## Rfc2 (Replication factor C subunit 2), Mus musculus

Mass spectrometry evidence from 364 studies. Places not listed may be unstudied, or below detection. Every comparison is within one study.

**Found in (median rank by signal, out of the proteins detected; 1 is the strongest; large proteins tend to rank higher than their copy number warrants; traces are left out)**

* pancreatic cancer cells [no. 630 of 7100 (1 study)]
* spermatocytes [no. 770 of 7000 (1 study)]
* blood progenitor cells [no. 920 of 8300 (1 study)]
* Th17 cells [no. 690 of 4600 (2 studies, 380 to 1000)]
* lung adenocarcinoma cells [no. 770 of 5500 (1 study)]
* pluripotent stem cells [no. 890 of 7000 (1 study)]
* mIMCD-3 cells [no. 780 of 5100 (2 studies, 600 to 960)]
* CGR8 cells [no. 880 of 6000 (1 study)]
* bone marrow pro/pre-B cells [no. 760 of 4200 (1 study)]
* somites [no. 1000 of 7500 (1 study)]
* MEF cells [no. 850 of 5100 (1 study)]
* lymph node T cells [no. 1000 of 7000 (1 study)]
* spermatogonia [no. 940 of 5900 (2 studies, 830 to 1100)]
* neural stem cells [no. 770 of 4000 (3 studies, 660 to 1600)]
* anterior presomitic mesoderm [no. 1100 of 7500 (1 study)]
* MH22a cells [no. 1000 of 6300 (1 study)]
* activated splenocytes [no. 890 of 5000 (1 study)]
* spinal cord stem cell cultures [no. 1100 of 7700 (1 study)]
* CD8+ T cells [no. 1000 of 6500 (14 studies, middle half 850 to 1800)]
* preMegE bone marrow progenitors [no. 830 of 4200 (1 study)]
* preCFU-E bone marrow progenitors [no. 860 of 4400 (1 study)]
* retinal progenitor cells [no. 890 of 4700 (1 study)]
* posterior presomitic mesoderm [no. 1100 of 7400 (1 study)]
* mini-oocytes [no. 1000 of 6000 (1 study)]
* B16-F10 cells [no. 1100 of 7400 (1 study)]
* head [no. 1000 of 5800 (1 study)]
* E0771 cells [no. 1100 of 6000 (1 study)]
* leukemia stem cells [no. 1100 of 6100 (2 studies, 1000 to 1100)]
* cytotoxic T cells [no. 1100 of 6600 (5 studies, 850 to 1400)]
* hematopoietic progenitor cells [no. 1200 of 6600 (1 study)]
* embryo head [no. 1200 of 7400 (1 study)]
* pancreatic epithelial cells [no. 1100 of 5400 (1 study)]
* neocortex [no. 1100 of 5100 (1 study)]
* gastruloids [no. 1100 of 5000 (1 study)]
* MIN6 cells [no. 1400 of 8300 (1 study)]
* MutuDC cells [no. 1200 of 6400 (1 study)]
* Th2 cells [no. 1300 of 7200 (2 studies)]
* embryonic stem cells [no. 1100 of 4900 (26 studies, middle half 980 to 1200)]
* T cells [no. 1200 of 6100 (3 studies, 1100 to 2600)]
* activated CD4+ T cells [no. 1100 of 4600 (2 studies, 1000 to 1200)]
* LM3 cells [no. 1300 of 5800 (1 study)]
* T-cell blasts [no. 1100 of 4100 (1 study)]
* hepatoma cells [no. 1600 of 8600 (1 study)]
* Hoxb8 progenitor cells [no. 1200 of 4800 (1 study)]
* activated B cells [no. 1500 of 7800 (2 studies, 1400 to 1700)]
* CLU177 cells [no. 1100 of 4100 (1 study)]
* Ba/F3 cells [no. 1200 of 4900 (3 studies, 1100 to 1500)]
* Neuro-2a cells [no. 1500 of 6900 (3 studies, 1200 to 1800)]
* pancreatic cancer organoids [no. 1300 of 5100 (1 study)]
* pre-B cells [no. 990 of 3000 (2 studies, 830 to 1100)]
* kidney medullary cells [no. 1200 of 4200 (1 study)]
* fibroblasts [no. 1500 of 6400 (2 studies, 1000 to 2000)]
* J774A.1 cells [no. 1500 of 5900 (1 study)]
* CD4+ T cells [no. 1600 of 7100 (7 studies, 790 to 2300)]
* cardiac outflow tract [no. 1500 of 6200 (1 study)]
* spleen B cells [no. 1500 of 5900 (2 studies, 1400 to 1600)]
* AML cells [no. 1500 of 5600 (1 study)]
* LLC cells [no. 1500 of 5500 (1 study)]
* Pfa1 cells [no. 1300 of 4100 (1 study)]
* ML-1 cells [no. 1700 of 7000 (1 study)]
* N9 microglia [no. 1600 of 6300 (1 study)]
* NSC-34 cells [no. 1700 of 6300 (1 study)]
* thymus [no. 1900 of 7800 (3 studies, 1000 to 1900)]
* RAW264.7 cells [no. 1500 of 5100 (4 studies, 1200 to 1700)]
* immortalized bone marrow-derived macrophages [no. 1500 of 5100 (3 studies, 1400 to 3000)]
* C2C12 cells [no. 1700 of 6100 (2 studies)]
* γδT17 cells [no. 1700 of 6100 (1 study)]
* round spermatids [no. 1700 of 6100 (2 studies)]
* BMA3.1A7 cells [no. 1600 of 5500 (1 study)]
* immortalized macrophages [no. 1500 of 4900 (1 study)]
* B cells [no. 1700 of 6000 (3 studies, 1600 to 1700)]
* embryo [no. 1600 of 5400 (2 studies, 1100 to 2200)]
* bone marrow [no. 1800 of 6200 (3 studies, 1300 to 1900)]
* spinal cord macrophages [no. 2000 of 8400 (1 study)]
* GT1-7 cells [no. 1400 of 3700 (1 study)]
* bone marrow monocytes [no. 1400 of 4100 (1 study)]
* B16 cells [no. 1700 of 5600 (1 study)]
* embryonic fibroblasts [no. 1600 of 5300 (24 studies, middle half 1200 to 1800)]
* iKras PDAC cells [no. 1600 of 5100 (1 study)]
* blastocyst [no. 1500 of 4400 (3 studies, 1200 to 1900)]
* cancer-associated fibroblasts [no. 1700 of 5500 (1 study)]
* IMG microglial cells [no. 2000 of 7700 (2 studies, 1900 to 2200)]
* bone marrow-derived macrophages [no. 1800 of 6100 (9 studies, middle half 1700 to 3000)]
* Hoxb8-derived neutrophils [no. 1500 of 3900 (1 study)]
* oocytes [no. 1400 of 3700 (3 studies, 1400 to 2000)]
* testis [no. 2000 of 7200 (5 studies, 950 to 3600)]
* midbrain [no. 1700 of 5100 (1 study)]
* NIH-3T3 cells [no. 1600 of 4600 (6 studies, 1300 to 1900)]
* tail tendon [no. 1200 of 2300 (1 study)]
* activated T cells [no. 1200 of 2300 (1 study)]
* CT26 cells [no. 1200 of 2100 (1 study)]
* mammary tumor cells [no. 1300 of 2700 (1 study)]
* monocytic MDSCs [no. 1100 of 1900 (1 study)]
* natural killer cells [no. 1700 of 4600 (2 studies, 1200 to 2300)]
* intestinal organoids [no. 1800 of 4600 (3 studies, 1700 to 2100)]
* lung tumor [no. 1900 of 5000 (2 studies, 1500 to 2200)]
* lung neutrophils [no. 1700 of 4200 (1 study)]
* spleen [no. 2200 of 7000 (10 studies, middle half 1900 to 2700)]
* bone marrow neutrophils [no. 1700 of 4000 (3 studies, 1500 to 2400)]
* RAW264.7 cells (Mus musculus with Streptococcus suis) [no. 1400 of 2800 (1 study)]
* BV-2 cells [no. 2100 of 6200 (3 studies, 1300 to 2300)]
* colon epithelial cells [no. 2300 of 6800 (3 studies, 1600 to 3200)]
* Pfa1 embryonic fibroblasts [no. 1500 of 2800 (1 study)]
* ovary [no. 2300 of 6900 (2 studies, 1800 to 2800)]
* jejunum [no. 2300 of 6700 (2 studies, 2000 to 2600)]
* spleen T cells [no. 1700 of 3300 (1 study)]
* intestinal epithelial cells [no. 2500 of 7300 (1 study)]
* full-grown oocytes [no. 1800 of 3800 (2 studies, 1600 to 1900)]
* spinal cord neural stem cells [no. 2100 of 5400 (1 study)]
* naive CD4+ T cells [no. 1900 of 4200 (2 studies, 1800 to 2000)]
* kidney tubules [no. 2400 of 6600 (1 study)]
* preosteoclasts [no. 2200 of 5600 (1 study)]
* MPC3 cells [no. 1500 of 2500 (1 study)]
* tenocytes [no. 2300 of 6200 (1 study)]
* bone marrow inflammatory monocytes [no. 2400 of 6700 (1 study)]
* neuroblastoma tumor [no. 2700 of 8200 (2 studies, 1700 to 3800)]
* inhibitory forebrain neurons [no. 1900 of 3800 (1 study)]
* induced regulatory T cells [no. 1900 of 3800 (1 study)]
* lung fibroblasts [no. 2600 of 7100 (1 study)]
* mast cells [no. 2500 of 6600 (1 study)]
* late 2-cell embryo [no. 2200 of 5200 (2 studies, 2000 to 2400)]
* bEnd.3 cells [no. 2200 of 5300 (2 studies, 2200 to 2300)]
* lineage-negative bone marrow cells [no. 2000 of 4000 (1 study)]
* late 1-cell embryo [no. 2300 of 5200 (2 studies, 2100 to 2500)]
* Hepa 1-6 cells [no. 2500 of 6100 (2 studies, 2300 to 2700)]
* AML12 cells [no. 2000 of 4100 (3 studies, 1800 to 2400)]
* Paneth cells [no. 2200 of 4600 (1 study)]
* pelvis [no. 2600 of 6100 (1 study)]
* forearm bone [no. 2700 of 6400 (1 study)]
* calvaria [no. 2300 of 4600 (1 study)]
* small cell lung cancer cells [no. 2600 of 5700 (1 study)]
* morula [no. 2200 of 4300 (2 studies, 2000 to 2400)]
* femur [no. 2700 of 6200 (1 study)]
* Paneth cells (Mus musculus with Salmonella enterica) [no. 2300 of 4600 (1 study)]
* marginal zone B cells [no. 2400 of 4900 (1 study)]
* splenic marginal zone B cells [no. 2400 of 4900 (1 study)]
* cortical thymic epithelial cells [no. 1900 of 2900 (1 study)]
* MII oocytes [no. 2500 of 5200 (2 studies)]
* colon (Mus musculus with Citrobacter rodentium) [no. 2400 of 4700 (1 study)]
* skeletal muscle [no. 2400 of 4900 (2 studies, 970 to 3900)]
* muscle stem cells [no. 2700 of 5900 (2 studies, 2700 to 2800)]
* blood myeloid cells [no. 2800 of 6000 (1 study)]
* pancreatic islets [no. 3400 of 8400 (3 studies, 2800 to 5300)]
* astrocytes [no. 3100 of 6800 (2 studies, 2500 to 3700)]
* colon [no. 3400 of 8200 (4 studies, 1200 to 4900)]
* microglia [no. 3200 of 7000 (5 studies, 2300 to 4500)]
* macrophages [no. 2800 of 5500 (2 studies, 2400 to 3200)]
* forebrain excitatory neurons [no. 2600 of 4700 (1 study)]
* cortical neurons [no. 2800 of 5200 (4 studies, 1900 to 3900)]
* NCU10K cells [no. 2300 of 3600 (1 study)]
* granulosa cells [no. 2200 of 3200 (1 study)]
* embryonic cerebral cortex [no. 3100 of 6200 (2 studies, 2800 to 3300)]
* cortico-hippocampal neurons [no. 2500 of 4000 (1 study)]
* splenic red pulp macrophages [no. 3200 of 6400 (1 study)]
* adipose tissue [no. 3300 of 6500 (1 study)]
* KP-1 cells [no. 2400 of 3600 (1 study)]
* KPK cells [no. 2500 of 3700 (1 study)]
* glomerulus [no. 3200 of 6300 (3 studies, 3000 to 4800)]
* peritoneal macrophages [no. 3400 of 6800 (1 study)]
* neural retina [no. 3300 of 6200 (2 studies, 2700 to 3900)]
* primary myoblasts [no. 3000 of 5000 (2 studies, 2900 to 3100)]
* small intestine [no. 3200 of 6000 (2 studies, 2100 to 4400)]
* ileum [no. 3300 of 6100 (1 study)]
* peritoneal mast cells [no. 2900 of 4700 (1 study)]
* striatum [no. 3600 of 7000 (2 studies, 1500 to 5600)]
* liver [no. 3300 of 6000 (25 studies, middle half 2700 to 3900)]
* peritoneal exudate cells [no. 2900 of 4700 (1 study)]
* proximal colon [no. 3300 of 5900 (1 study)]
* cortical cultures [no. 2800 of 4200 (1 study)]
* cortical astrocytes [no. 3500 of 6500 (1 study)]
* gonadal white adipocytes [no. 3800 of 7600 (1 study)]
* cortical cultures (Mus musculus with Human alphaherpesvirus 1) [no. 2800 of 4100 (1 study)]
* intestine [no. 3800 of 7600 (3 studies, 2800 to 4300)]
* C2C12 myotubes [no. 3200 of 5400 (2 studies, 2600 to 3900)]
* cortical neurons (Mus musculus with West Nile virus) [no. 3100 of 4800 (1 study)]
* liver sinusoidal endothelial cells [no. 3600 of 6500 (1 study)]
* kidney glomerulus [no. 4200 of 8800 (1 study)]
* calvarial osteoblasts [no. 3100 of 4800 (1 study)]
* distal colon [no. 3500 of 6000 (1 study)]
* skin fibroblasts [no. 3300 of 5400 (1 study)]
* retina [no. 3000 of 4500 (3 studies, 3000 to 3900)]
* large intestine [no. 3900 of 7300 (1 study)]
* pancreas [no. 4100 of 7900 (1 study)]
* cultured microglia [no. 3900 of 7000 (1 study)]
* podocytes [no. 4000 of 7400 (1 study)]
* paw skin [no. 3900 of 6900 (2 studies)]
* stomach [no. 4100 of 7700 (3 studies, 3300 to 4900)]
* kidney [no. 3900 of 6800 (7 studies, 2400 to 4900)]
* hippocampus [no. 4100 of 7600 (2 studies, 3900 to 4400)]
* brain endothelial cells [no. 3600 of 5500 (1 study)]
* lung [no. 4500 of 8400 (5 studies, 3000 to 5100)]
* hepatocytes [no. 4000 of 6600 (3 studies, 1200 to 4600)]
* cortex [no. 4100 of 6700 (1 study)]
* thoracic aorta [no. 4500 of 7900 (1 study)]
* gonadal adipose tissue [no. 4100 of 6400 (1 study)]
* colon epithelium (Mus musculus with Citrobacter rodentium) [no. 4200 of 6300 (1 study)]
* brain [no. 5000 of 8600 (4 studies, 250 to 6300)]
* glomeruli [no. 5500 of 9700 (1 study)]
* epididymal white adipose tissue [no. 4700 of 6700 (2 studies, 4300 to 5100)]
* cerebral cortex [no. 5900 of 8600 (1 study)]
* visceral adipose tissue [no. 6100 of 8700 (1 study)]
* primary neurons [no. 6200 of 9200 (1 study)]

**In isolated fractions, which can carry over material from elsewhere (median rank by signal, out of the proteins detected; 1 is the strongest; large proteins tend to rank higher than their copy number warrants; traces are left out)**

* pluripotent stem cells, chromatin [no. 600 of 5600 (1 study)]
* embryonic stem cells, nuclear extract [no. 560 of 3200 (2 studies, 500 to 620)]
* stem cells, chromatin [no. 660 of 4300 (1 study)]
* leptotene/zygotene spermatocytes, chromatin [no. 420 of 1700 (1 study)]
* early differentiated embryonic stem cells, chromatin [no. 680 of 4200 (1 study)]
* epiblast stem cells, chromatin [no. 680 of 4000 (1 study)]
* embryonic stem cells, chromatin [no. 690 of 3500 (5 studies, 420 to 770)]
* embryonic stem cells, nucleus [no. 800 of 4200 (3 studies, 290 to 1100)]
* embryonic stem cells, mitotic chromosomes [no. 730 of 3100 (1 study)]
* C2C12 cells, nucleus [no. 1100 of 5800 (1 study)]
* C2C12 cells, cytoplasm [no. 1500 of 6900 (1 study)]
* bone marrow, cytoplasm [no. 1700 of 7300 (1 study)]
* brain microvessels, microvascular fragments [no. 2500 of 9100 (1 study)]
* bone marrow, membranes [no. 2500 of 8500 (1 study)]

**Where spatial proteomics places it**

* nucleus [kidney, liver]
* nuclear chromatin [E14TG2a cells]
* chromatin [E14TG2a cells]

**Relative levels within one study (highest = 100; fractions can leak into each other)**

* BV-2 cells 100, microglia 56, cultured microglia 8
* bone marrow 100, small intestine 90, liver 75, spleen 67, down to brain 25
* fractions of 4T1 cells: small extracellular vesicles 100, large extracellular vesicles 92, blebbisomes 53, 2800 g pellet 34

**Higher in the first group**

* anti-CD40 + IL-4 (40 h) vs naive [B cells purified from lymph nodes of adult C57BL/6 mice]: 2.1x (n=3)
* anti-IgM (40 h) vs naive [B cells purified from lymph nodes of adult C57BL/6 mice]: 2.3x (n=3)
* anti-IgM + anti-CD40 (40 h) vs naive [B cells purified from lymph nodes of adult C57BL/6 mice]: 2.3x (n=3)
* anti-IgM + anti-CD40 + IL-4 (40 h) vs naive [B cells purified from lymph nodes of adult C57BL/6 mice]: 2.2x (n=3)
* anti-IgM + IL-4 (40 h) vs naive [B cells purified from lymph nodes of adult C57BL/6 mice]: 2.2x (n=3)
* blastocyst vs full-grown oocyte [blastocysts from C57BL/6J female x PWK/PhJ male mice, cultured in vitro from 8-cell embryos vs full-grown oocytes of C57BL/6J female mice]: 2.4x (n=2)
* CD3/CD28 stimulation for 48 h vs not stimulated, Foxk1 knockout [CD8+ T cells from wild-type mice]: 1.9x (n=4)
* day 3 vs day 0 of reprogramming, wild-type [mouse embryonic fibroblasts and early iPSC colonies during reprogramming with Yamanaka factors]: 1.9x (n=3)
* wild-type Citrobacter rodentium infection vs uninfected [intestinal epithelial cells isolated from the colon of mice]: 1.5x (n=2)
* 4F mini-oocytes (day 21) vs in vivo fully grown oocytes [oocyte-like cells (mini-oocytes) induced in culture from mouse embryonic stem cells vs fully grown oocytes collected from ovaries of mice]: 3.5x (n=3)
* 8F mini-oocytes (day 21) vs in vivo fully grown oocytes [oocyte-like cells (mini-oocytes) induced in culture from mouse embryonic stem cells vs fully grown oocytes collected from ovaries of mice]: 2.4x (n=3)
* 24 h activation with anti-CD3/CD28 vs resting, young mice [naive CD4+ T cells purified from spleens of mice]: 2.9x (n=3)
* spared nerve injury vs sham surgery, 14 days after [sciatic nerve of 4-week-old male mice]: 1.7x (n=6)
* activated (CD11a-positive) vs control (CD11a-negative) CD4+ T cells, in wild-type mice [flow-sorted splenic CD4+ T cells from Plasmodium chabaudi-infected mice at day 6 of infection]: 3.6x (n=3)
* activated (CD11a-positive) vs control (CD11a-negative) CD4+ T cells, in P2rx7 knockout mice [flow-sorted splenic CD4+ T cells from Plasmodium chabaudi-infected mice at day 6 of infection]: 3.2x (n=3)

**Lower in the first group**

* mTOR inhibitor (5 days) vs normal E4.5 [single pre-implantation mouse embryos]: 1.6x (n=4)
* Compound 27 Elovl1 inhibitor (5 days) vs vehicle [cytoplasmic fraction of bone marrow cells from INR leukemic mice co-cultured with bone marrow endothelial cells]: 1.7x (n=3)
* CD3/CD28 activation for 24 h vs non-stimulated, empty vector [primary CD4+ T cells from mice transduced with an empty vector]: 1.5x (n=4)
* CD3/CD28 activation for 48 h vs non-stimulated, empty vector [primary CD4+ T cells from mice transduced with an empty vector]: 1.7x (n=4)
* Elp3 knockout vs control, both with 50 nM rapamycin [mouse EPP2 pancreatic cancer cells with doxycycline-induced Cas9]: 1.6x (n=5)
* transfected Kdo2-lipid A (1 ng/mL, 24 h) vs untreated [immortalized bone-marrow-derived macrophages from mice]: 1.6x (n=3)
* differentiated enterocyte-like state (Wnt inhibition with IWP-2) vs crypt-like state (Wnt stimulation with CHIR99021) [mini-gut organoids grown from mouse Lgr5+ intestinal stem cells in Matrigel]: 2.9x (n=3)
* differentiated (Wnt inhibition, IWP-2) vs crypt-like (Wnt stimulation, CHIR99021) [mini-gut organoids grown in Matrigel from mouse Lgr5+ intestinal stem cells]: 3x (n=3)
* Mycobacterium tuberculosis infection (MOI 5, 24 h) vs uninfected [J774.2 mouse macrophage cells]: 1.5x (n=3)
* 4 weeks vs 1 week of age [kidney of C57BL/6J mice]: 2.2x (n=10)
* 4 weeks vs 1 week of age [liver of C57BL/6J mice]: 1.6x (n=10)
* Neisseria OMVs (50 µg/mL, 24 h) vs PBS [mouse macrophages in culture]: 1.7x (n=3)
* poly(I:C) (10 µg/ml, 24 h) vs untrained [macrophages differentiated in culture from mouse Hoxb8 progenitors with M-CSF]: 1.8x (n=4)
* IgE and IL-4 vs untreated [cultured primary mouse mast cells]: 1.6x (n=4)
* osmotic stress (sucrose 450 mosm/L, 24 h) vs control medium, both mock transfected [mouse embryonic fibroblast (MEF) cells]: 1.6x (n=5)
* E15.5 vs E14 [neocortex lysate of CD-1 mice]: 2.3x (n=3)
* valinomycin vs vehicle [mouse NIH-3T3 fibroblasts]: 1.7x (n=3)
* anoxia vs normoxia, both in stiff collagen matrix [NIH 3T3 mouse fibroblasts embedded in 3D collagen type I matrices]: 1.6x (n=3)
* postnatal day 15 vs day 10 [oocytes isolated from mouse ovaries]: 1.9x (n=6)
* ERK inhibitor (24 h) vs DMSO [primary myoblasts isolated from mouse gastrocnemius muscle and expanded in culture]: 4x (n=3)
* 4 weeks vs 1 week of age [spleen of C57BL/6J mice]: 1.8x (n=10)
* 8 weeks vs 4 weeks of age [spleen of C57BL/6J mice]: 1.6x (n=10)

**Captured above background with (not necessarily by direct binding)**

* EdU pulse-chase (2 h) vs DMSO control with 2 h chase [streptavidin pull-downs of EdU-labelled DNA-bound proteins from murine polyomavirus-infected C57 mouse embryonic fibroblasts]: 8.1x (n=5)
* H3K9me3-targeted ProtA-Turbo vs IgG-targeted control, in Suv39h wild-type cells [streptavidin pull-downs after antibody-targeted ProtA-Turbo biotinylation in mouse embryonic stem cells]: 2.3x (n=2)
* Biotin-pd7SK pull-down vs scrambled Biotin-scr control [streptavidin pull-downs with biotinylated RNA oligonucleotides from lysate of mouse NSC-34 cells]: 4.9x (n=3)
* double-stranded ISD vs single-stranded ISD DNA [nucleic acid affinity pull-downs from lysates of mouse RAW 264.7 macrophages]: 11x (n=4)
* RNA:ISD hybrid vs single-stranded ISD DNA [nucleic acid affinity pull-downs from lysates of mouse RAW 264.7 macrophages]: 10x (n=4)

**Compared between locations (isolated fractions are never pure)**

* villi vs crypts, both pair-fed [Mus musculus]: 2x lower (n=7)
* kidney vs brain [Mus musculus]: 1.3x higher (n=2)
* liver vs brain [Mus musculus]: 1.3x higher (n=2)
* nucleus vs whole cell input [mouse neural stem cells]: 1.6x higher (n=4)
* pDC vs cDC2 [Mus musculus]: 1.5x lower (n=4)
* TIS vs parental cell lysate [Mus musculus T-cell blasts]: 5.1x lower (n=3)
* exosomes vs parental cell lysate [Mus musculus T-cell blasts]: 4.2x lower (n=3)
* TIS vs parental cell lysate [Mus musculus T-cell blasts]: 2x lower (n=3)

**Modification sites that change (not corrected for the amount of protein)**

* S103 phosphorylation (Q9WUK4): chronic insulin vs untreated, both insulin-stimulated [mouse 3T3-L1 adipocytes differentiated in culture]: 2.4x higher (n=4)
* S19 phosphorylation (Q9WUK4): dexamethasone vs untreated, both unstimulated [mouse 3T3-L1 adipocytes differentiated in culture]: 1.6x lower (n=4)
* S19 phosphorylation (Q9WUK4): etoposide (0.5 µM, 4 h) vs untreated [mouse embryonic stem cells grown in SILAC medium]: 1.6x higher (n=2)